**Proteome of untreated human MCF7 breast cancer spheroids (1 to 263 of 6851)**

MCF7 is an estrogen receptor-positive, luminal-type human breast cancer cell line. The cells were grown as three-dimensional spheroids in ultra-low-attachment plates and left untreated, as the control in a study of noradrenaline and propranolol. Whole spheroids were lysed for proteomics.

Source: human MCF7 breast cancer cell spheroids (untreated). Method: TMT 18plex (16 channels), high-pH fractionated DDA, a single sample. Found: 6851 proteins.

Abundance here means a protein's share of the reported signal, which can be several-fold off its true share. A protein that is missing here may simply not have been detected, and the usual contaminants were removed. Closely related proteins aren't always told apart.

| rank | gene | amount (%) |
| --- | --- | --- |
| 1 | KRT8 | 7.9 |
| 2 | KRT18 | 6.9 |
| 3 | KRT19 | 2.8 |
| 4 | H2BC12 | 1.3 |
| 5 | ALDOA | 1.1 |
| 6 | HSPB1 | 0.94 |
| 7 | H4C1 | 0.86 |
| 8 | PKM | 0.85 |
| 9 | GAPDH | 0.66 |
| 10 | AHNAK | 0.57 |
| 11 | PLEC | 0.56 |
| 12 | HSP90AB1 | 0.47 |
| 13 | HSPA8 | 0.47 |
| 14 | NCL | 0.46 |
| 15 | PGK1 | 0.44 |
| 16 | TUBB4B | 0.43 |
| 17 | P4HB | 0.41 |
| 18 | ENO1 | 0.39 |
| 19 | FASN | 0.37 |
| 20 | H1-4 | 0.36 |
| 21 | DSP | 0.34 |
| 22 | STIP1 | 0.33 |
| 23 | YWHAE | 0.33 |
| 24 | TPM4 | 0.33 |
| 25 | FLNA | 0.3 |
| 26 | RPS27A | 0.3 |
| 27 | S100A11 | 0.29 |
| 28 | NPM1 | 0.29 |
| 29 | EEF2 | 0.28 |
| 30 | TPI1 | 0.27 |
| 31 | HNRNPA2B1 | 0.26 |
| 32 | DYNC1H1 | 0.25 |
| 33 | GPI | 0.25 |
| 34 | CFL1 | 0.24 |
| 35 | HSPD1 | 0.24 |
| 36 | HSPA5 | 0.24 |
| 37 | HSP90B1 | 0.24 |
| 38 | HSP90AA1 | 0.24 |
| 39 | HNRNPM | 0.23 |
| 40 | G6PD | 0.22 |
| 41 | CLTC | 0.22 |
| 42 | LMNA | 0.22 |
| 43 | SLC25A5 | 0.21 |
| 44 | HMGB1 | 0.2 |
| 45 | ANXA2 | 0.2 |
| 46 | PPIB | 0.2 |
| 47 | CALR | 0.19 |
| 48 | PRKDC | 0.19 |
| 49 | FKBP4 | 0.19 |
| 50 | CANX | 0.18 |
| 51 | UGDH | 0.18 |
| 52 | HSPA1B | 0.18 |
| 53 | FLNB | 0.17 |
| 54 | TUBA1C | 0.17 |
| 55 | H3-7 | 0.17 |
| 56 | H2BC21 | 0.17 |
| 57 | UBA1 | 0.17 |
| 58 | LMNB1 | 0.17 |
| 59 | LDHA | 0.16 |
| 60 | ACTN4 | 0.15 |
| 61 | IQGAP1 | 0.15 |
| 62 | PRDX1 | 0.15 |
| 63 | HNRNPC | 0.15 |
| 64 | GSN | 0.15 |
| 65 | HNRNPU | 0.15 |
| 66 | SPTAN1 | 0.15 |
| 67 | HNRNPK | 0.15 |
| 68 | GCN1 | 0.14 |
| 69 | NME2 | 0.14 |
| 70 | PRDX2 | 0.14 |
| 71 | NUMA1 | 0.14 |
| 72 | EEF1A1 | 0.13 |
| 73 | RDX | 0.13 |
| 74 | PPIA | 0.13 |
| 75 | VCP | 0.13 |
| 76 | H2AX | 0.13 |
| 77 | MYH9 | 0.13 |
| 78 | NONO | 0.13 |
| 79 | EIF3A | 0.13 |
| 80 | GANAB | 0.12 |
| 81 | RPL3 | 0.12 |
| 82 | SFPQ | 0.12 |
| 83 | PFKP | 0.12 |
| 84 | RAB1A | 0.12 |
| 85 | ATP5F1A | 0.12 |
| 86 | MTHFD1 | 0.12 |
| 87 | HSPA9 | 0.11 |
| 88 | H2BC14 | 0.11 |
| 89 | RBMX | 0.11 |
| 90 | TKT | 0.11 |
| 91 | HSPA4 | 0.11 |
| 92 | CAND1 | 0.11 |
| 93 | TRIM28 | 0.11 |
| 94 | XRCC6 | 0.11 |
| 95 | HNRNPA3 | 0.11 |
| 96 | BZW1 | 0.1 |
| 97 | PDIA3 | 0.1 |
| 98 | HNRNPL | 0.1 |
| 99 | YWHAZ | 0.1 |
| 100 | AARS1 | 0.1 |
| 101 | RPL15 | 0.1 |
| 102 | SSB | 0.1 |
| 103 | EIF4G1 | 0.1 |
| 104 | PDIA4 | 0.1 |
| 105 | PPL | 0.1 |
| 106 | XRCC5 | 0.098 |
| 107 | RRBP1 | 0.097 |
| 108 | DHX9 | 0.096 |
| 109 | MAP4 | 0.095 |
| 110 | EPPK1 | 0.095 |
| 111 | ACTA1 | 0.094 |
| 112 | PA2G4 | 0.094 |
| 113 | DDB1 | 0.094 |
| 114 | TLN1 | 0.093 |
| 115 | PGAM1 | 0.093 |
| 116 | APRT | 0.093 |
| 117 | EIF4A1 | 0.093 |
| 118 | RPS19 | 0.093 |
| 119 | PDCD6IP | 0.09 |
| 120 | MYOF | 0.09 |
| 121 | RPS3A | 0.089 |
| 122 | SARS1 | 0.089 |
| 123 | CHD4 | 0.089 |
| 124 | PGD | 0.089 |
| 125 | HYOU1 | 0.087 |
| 126 | H2AC20 | 0.087 |
| 127 | BCAP31 | 0.087 |
| 128 | ARMT1 | 0.086 |
| 129 | TPR | 0.086 |
| 130 | TOP1 | 0.086 |
| 131 | HSPE1 | 0.085 |
| 132 | PRDX6 | 0.085 |
| 133 | ANXA6 | 0.085 |
| 134 | EPRS1 | 0.085 |
| 135 | PARP1 | 0.084 |
| 136 | MCM7 | 0.084 |
| 137 | FUBP1 | 0.084 |
| 138 | CTTN | 0.082 |
| 139 | CAPN1 | 0.082 |
| 140 | LRPPRC | 0.082 |
| 141 | GPD2 | 0.081 |
| 142 | RPS9 | 0.081 |
| 143 | RPL6 | 0.081 |
| 144 | NHERF1 | 0.081 |
| 145 | DPP3 | 0.081 |
| 146 | HDLBP | 0.08 |
| 147 | MYO6 | 0.079 |
| 148 | PRPF8 | 0.079 |
| 149 | SPTBN1 | 0.079 |
| 150 | SMARCA5 | 0.078 |
| 151 | MYH14 | 0.078 |
| 152 | ILF3 | 0.078 |
| 153 | HUWE1 | 0.077 |
| 154 | SND1 | 0.076 |
| 155 | IDH2 | 0.076 |
| 156 | PABPC1 | 0.076 |
| 157 | IMMT | 0.076 |
| 158 | DDX17 | 0.076 |
| 159 | HADHA | 0.076 |
| 160 | H3C15 | 0.076 |
| 161 | SRSF1 | 0.075 |
| 162 | EEF1G | 0.075 |
| 163 | TALDO1 | 0.075 |
| 164 | ACLY | 0.075 |
| 165 | RPL10A | 0.074 |
| 166 | RPN1 | 0.073 |
| 167 | PSMD6 | 0.072 |
| 168 | PFKL | 0.072 |
| 169 | ANXA5 | 0.071 |
| 170 | CLTB | 0.071 |
| 171 | COPA | 0.071 |
| 172 | SUPT16H | 0.07 |
| 173 | SF3B2 | 0.07 |
| 174 | VAPB | 0.07 |
| 175 | COPB2 | 0.069 |
| 176 | PCBP1 | 0.069 |
| 177 | NPEPPS | 0.069 |
| 178 | RPL4 | 0.068 |
| 179 | GTF2I | 0.068 |
| 180 | RPS16 | 0.067 |
| 181 | COPG1 | 0.067 |
| 182 | HSPH1 | 0.066 |
| 183 | ESYT1 | 0.065 |
| 184 | VCL | 0.065 |
| 185 | PSMC1 | 0.065 |
| 186 | PFN1 | 0.065 |
| 187 | RPS18 | 0.065 |
| 188 | RPS3 | 0.064 |
| 189 | GDI2 | 0.064 |
| 190 | SNRNP200 | 0.064 |
| 191 | MIF | 0.064 |
| 192 | CTNNA1 | 0.063 |
| 193 | MATR3 | 0.063 |
| 194 | RPL13A | 0.063 |
| 195 | RPS25 | 0.062 |
| 196 | DNM2 | 0.062 |
| 197 | CALM3 | 0.062 |
| 198 | OLA1 | 0.061 |
| 199 | PHB2 | 0.061 |
| 200 | KTN1 | 0.061 |
| 201 | HADHB | 0.061 |
| 202 | CCT5 | 0.061 |
| 203 | RANBP1 | 0.061 |
| 204 | MACF1 | 0.06 |
| 205 | SNRNP70 | 0.06 |
| 206 | EIF5A | 0.059 |
| 207 | FBP1 | 0.059 |
| 208 | PSME1 | 0.059 |
| 209 | SERBP1 | 0.059 |
| 210 | EIF4B | 0.059 |
| 211 | MACROH2A1 | 0.058 |
| 212 | USP5 | 0.058 |
| 213 | GOT2 | 0.058 |
| 214 | IDH1 | 0.058 |
| 215 | ANXA4 | 0.058 |
| 216 | ECHS1 | 0.058 |
| 217 | CCT4 | 0.058 |
| 218 | RPL35A | 0.058 |
| 219 | TOP2B | 0.058 |
| 220 | PTBP1 | 0.057 |
| 221 | ETFB | 0.056 |
| 222 | HNRNPA1 | 0.056 |
| 223 | DIAPH1 | 0.056 |
| 224 | RPS10 | 0.056 |
| 225 | SF3B1 | 0.056 |
| 226 | SYNE2 | 0.056 |
| 227 | ACTN1 | 0.056 |
| 228 | NQO1 | 0.055 |
| 229 | PSMD2 | 0.055 |
| 230 | CALU | 0.055 |
| 231 | ARCN1 | 0.055 |
| 232 | RPLP0 | 0.055 |
| 233 | MDH1 | 0.054 |
| 234 | GSPT1 | 0.054 |
| 235 | ASS1 | 0.054 |
| 236 | POR | 0.054 |
| 237 | ATIC | 0.054 |
| 238 | TBCA | 0.054 |
| 239 | EIF3C | 0.053 |
| 240 | SLC25A3 | 0.053 |
| 241 | HNRNPUL2 | 0.053 |
| 242 | DDX39B | 0.053 |
| 243 | TUFM | 0.053 |
| 244 | MCM4 | 0.053 |
| 245 | P4HA1 | 0.053 |
| 246 | MDH2 | 0.052 |
| 247 | PRPF6 | 0.052 |
| 248 | PRKCSH | 0.052 |
| 249 | PPA1 | 0.052 |
| 250 | PTMA | 0.052 |
| 251 | ATP2A2 | 0.052 |
| 252 | SMARCC2 | 0.052 |
| 253 | EEA1 | 0.051 |
| 254 | ALDH18A1 | 0.051 |
| 255 | CBX3 | 0.051 |
| 256 | PDAP1 | 0.051 |
| 257 | HNRNPR | 0.051 |
| 258 | H3-3A | 0.051 |
| 259 | TPT1 | 0.051 |
| 260 | ATP1A1 | 0.05 |
| 261 | RANBP2 | 0.05 |
| 262 | RACK1 | 0.05 |
| 263 | PCNA | 0.05 |

Keratins 8, 18 and 19 dominate the top of the list, as expected for a luminal epithelial line. Many glycolytic enzymes rank highly, including aldolase A, pyruvate kinase, GAPDH, phosphoglycerate kinase, triosephosphate isomerase and glucose-6-phosphate isomerase. Glucose-6-phosphate dehydrogenase, the first enzyme of the pentose phosphate pathway, also ranks highly.